# Neurospora crassa Small nuclear ribonucleoprotein Sm D3 (NCU03625) [Q1K7Q8]

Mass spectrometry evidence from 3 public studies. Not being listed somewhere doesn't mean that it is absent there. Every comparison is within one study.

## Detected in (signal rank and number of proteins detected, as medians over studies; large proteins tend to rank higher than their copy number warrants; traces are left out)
  cultured cells  no. 1300 of 3200 (2 studies, 1100 to 1500)
  conidia  no. 1500 of 3600 (1 study)
  mycelium  no. 1600 of 3600 (1 study)